== PA3631, Selenium metabolism membrane protein YedE/FdhT, Pseudomonas aeruginosa ==

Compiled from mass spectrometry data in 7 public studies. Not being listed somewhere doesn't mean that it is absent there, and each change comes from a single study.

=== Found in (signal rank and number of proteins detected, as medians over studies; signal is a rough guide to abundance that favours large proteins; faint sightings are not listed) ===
cultured cells (Pseudomonas aeruginosa with Pseudomonas phage WCHPA-P1) — rank 1500 of 3400 (1 study)
cultured cells — rank 1700 of 3500 (4 studies, 1400 to 2200)
cultured cells (Pseudomonas aeruginosa with Pseudomonas phage phiKZ) — rank 1800 of 3000 (2 studies, 1700 to 1800)

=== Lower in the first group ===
hydrogen peroxide (2 h) vs untreated 2 h control, in Pseudomonas aeruginosa clinical isolate LESB58 grown in cation-adjusted Mueller-Hinton broth: 3.1x (n=4)